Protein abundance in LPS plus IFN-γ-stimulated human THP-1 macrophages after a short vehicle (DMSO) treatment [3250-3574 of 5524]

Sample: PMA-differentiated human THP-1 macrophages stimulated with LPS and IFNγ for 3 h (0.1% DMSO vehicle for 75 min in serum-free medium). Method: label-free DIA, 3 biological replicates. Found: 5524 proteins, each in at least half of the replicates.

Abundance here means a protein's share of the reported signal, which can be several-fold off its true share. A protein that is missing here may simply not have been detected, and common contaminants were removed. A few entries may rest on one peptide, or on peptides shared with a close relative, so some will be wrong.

rank,symbol,abundance (ppm)
3250,POLR2F,19
3251,PARL,19
3252,TJAP1,19
3253,TMEM63A,19
3254,ELP1,19
3255,TMEM97,19
3256,GGA2,19
3257,MRPS34,19
3258,POM121C,19
3259,RNF170,19
3260,GOLPH3L,19
3261,TRNT1,19
3262,MCRIP1,19
3263,ZC3H7B,19
3264,SBNO2,19
3265,MRPL35,19
3266,CETN2,19
3267,TTI1,19
3268,ADGRE2,19
3269,GTSF1,19
3270,ATXN2,19
3271,MTMR14,19
3272,LYRM4,19
3273,MRPS18B,19
3274,UBIAD1,19
3275,TIMM22,19
3276,SLAIN2,19
3277,ADAM9,19
3278,MIPEP,19
3279,FAM118B,19
3280,INTS7,19
3281,ROCK2,19
3282,LSM14B,19
3283,SHCBP1,19
3284,SDR39U1,19
3285,PSEN2,19
3286,NCAPD3,19
3287,GNL1,19
3288,SIGMAR1,19
3289,TOX4,19
3290,COMMD4,19
3291,KDM4A,19
3292,GPN1,19
3293,STK39,19
3294,UBR5,19
3295,PLXND1,18
3296,ZC3H7A,18
3297,SLC39A9,18
3298,MAP2K3,18
3299,COG4,18
3300,CXCL11,18
3301,SAMD9,18
3302,MCL1,18
3303,IQGAP3,18
3304,EEFSEC,18
3305,RBCK1,18
3306,NLRX1,18
3307,FYTTD1,18
3308,UBL4A,18
3309,NBAS,18
3310,SLC25A40,18
3311,ATG9A,18
3312,HIRA,18
3313,METTL13,18
3314,MAN1A2,18
3315,FAM91A1,18
3316,SORT1,18
3317,PAAF1,18
3318,ABHD6,18
3319,EPHX2,18
3320,HSP90AA4P,18
3321,PPP1R21,18
3322,KDM2A,18
3323,ZC3HC1,18
3324,IPO8,18
3325,INTS12,18
3326,MIDEAS,18
3327,PNKP,18
3328,TAF7,18
3329,POFUT2,18
3330,TXNL4A,18
3331,ACTR10,18
3332,EXOC3,18
3333,PDPK1,18
3334,RNF214,18
3335,CPNE8,18
3336,ARAF,18
3337,GPATCH8,18
3338,INIP,18
3339,SELENOS,18
3340,MTR,18
3341,PRTN3,18
3342,PSME4,18
3343,MLKL,18
3344,ASMTL,18
3345,USE1,18
3346,CDCA2,18
3347,FOSL2,18
3348,ZNF512,18
3349,CENPV,18
3350,RCOR3,18
3351,OGFOD3,18
3352,TMEM63B,18
3353,GPAT3,18
3354,HERC4,18
3355,PIK3R4,18
3356,CLASP1,18
3357,EXOC8,18
3358,GNPNAT1,18
3359,CLUH,17
3360,RAB22A,17
3361,PACC1,17
3362,QRSL1,17
3363,PPFIA1,17
3364,ABRAXAS2,17
3365,CD93,17
3366,CD9,17
3367,C2orf49,17
3368,CCL3L1,17
3369,ATAD2,17
3370,IFIH1,17
3371,APOL6,17
3372,SHC1,17
3373,KIDINS220,17
3374,AHR,17
3375,MAZ,17
3376,AGPAT5,17
3377,RPIA,17
3378,SLC30A6,17
3379,CCNK,17
3380,NRF1,17
3381,HEXIM1,17
3382,CLP1,17
3383,RTN1,17
3384,GNPTG,17
3385,UBE3A,17
3386,MTERF3,17
3387,NMNAT3,17
3388,MRPS16,17
3389,SPART,17
3390,PELP1,17
3391,LYST,17
3392,MZT2B,17
3393,TRPM2,17
3394,DDX49,17
3395,EIF4E2,17
3396,NUDT16L1,17
3397,DHRS9,17
3398,RNGTT,17
3399,SMAD2,17
3400,ANLN,17
3401,APOL3,17
3402,TRAPPC2/TRAPPC2B,17
3403,AGO1,17
3404,GON7,17
3405,RDH14,17
3406,ANKS1A,17
3407,MRPS21,17
3408,TBC1D10B,17
3409,PLA2G15,17
3410,WDR11,17
3411,STRBP,17
3412,SLC30A9,17
3413,ALG1,17
3414,ENDOD1,17
3415,NARS2,17
3416,TRAPPC12,17
3417,PCID2,17
3418,RFC1,17
3419,GPSM3,17
3420,DPM3,17
3421,USP47,17
3422,FN1,17
3423,SIKE1,17
3424,VTI1A,17
3425,BCKDHB,17
3426,LIG3,17
3427,ZFP36L2,17
3428,MAFG,17
3429,INTS11,17
3430,MRPL51,17
3431,TFIP11,17
3432,CTNNB1,17
3433,NPC1,17
3434,INTS8,17
3435,PI4KB,17
3436,UTP14A,17
3437,TTC9C,17
3438,MEF2C,17
3439,MOB4,17
3440,LRIF1,17
3441,VPS39,17
3442,POGLUT1,16
3443,GTF2E1,16
3444,AKAP13,16
3445,ROGDI,16
3446,WDR44,16
3447,AIDA,16
3448,FCHSD1,16
3449,FAM20B,16
3450,POLR1F,16
3451,ACYP1,16
3452,NMRAL1,16
3453,NPM3,16
3454,DHX29,16
3455,MYD88,16
3456,FANCI,16
3457,BECN1,16
3458,NHLRC2,16
3459,KIF23,16
3460,STX8,16
3461,PALM2AKAP2,16
3462,GIPC1,16
3463,RBM7,16
3464,CCDC137,16
3465,ACSF2,16
3466,BPTF,16
3467,OXSM,16
3468,FMC1,16
3469,DDX55,16
3470,TMED8,16
3471,PXK,16
3472,UQCC4,16
3473,NOP9,16
3474,RMND5A,16
3475,TRMT5,16
3476,VPS52,16
3477,BET1,16
3478,SP110,16
3479,SLC36A1,16
3480,CCDC88B,16
3481,CDK19,16
3482,TRAPPC11,16
3483,CNOT7,16
3484,MANBA,16
3485,VIPAS39,16
3486,ATP2A3,16
3487,RUSF1,16
3488,RNASEH2C,16
3489,ETFDH,16
3490,PLEKHF2,16
3491,FRYL,16
3492,CDCA5,16
3493,POU2F2,16
3494,E2F4,16
3495,ARB2A,16
3496,PIEZO1,16
3497,CHCHD7,16
3498,TYK2,16
3499,AFG1L,16
3500,MACROH2A2,16
3501,SLBP,16
3502,CCDC32,16
3503,GORASP1,16
3504,LARP4,16
3505,COPG2,16
3506,RABIF,16
3507,PSME3IP1,16
3508,QRICH1,16
3509,AFTPH,16
3510,MR1,16
3511,CRLF3,16
3512,RIOK2,16
3513,DCTN5,16
3514,SAAL1,16
3515,CTPS2,16
3516,FGD4,16
3517,SIGLEC7,16
3518,PGPEP1,16
3519,ARK2N,16
3520,NGLY1,16
3521,MRPL32,16
3522,DYNLT3,16
3523,GALNT1,16
3524,CSF1R,16
3525,MED20,16
3526,TSPYL5,16
3527,DMAC2L,16
3528,TMEM68,16
3529,SPIN1,16
3530,AP3S2,15
3531,RCL1,15
3532,IL16,15
3533,MOB3A,15
3534,POLR2I,15
3535,COMMD2,15
3536,CEBPD,15
3537,POU2F1,15
3538,CTTNBP2NL,15
3539,ISOC2,15
3540,MAEA,15
3541,TM9SF1,15
3542,PPAT,15
3543,LRCH3,15
3544,CARD8,15
3545,TRAPPC6B,15
3546,UBAC1,15
3547,ATG101,15
3548,ZDHHC5,15
3549,VPS26C,15
3550,DNAAF10,15
3551,ATG4B,15
3552,COQ6,15
3553,IFT27,15
3554,LIMD1,15
3555,TBC1D22B,15
3556,CRYL1,15
3557,EML3,15
3558,FOXO3,15
3559,PTGR2,15
3560,BCL3,15
3561,CTCF,15
3562,FLAD1,15
3563,BUD23,15
3564,COQ7,15
3565,PPP2R5A,15
3566,RGS14,15
3567,NAA35,15
3568,ENAH,15
3569,AKAP17A,15
3570,BOD1L1,15
3571,MTX3,15
3572,LTV1,15
3573,GIMAP5,15
3574,ICMT,15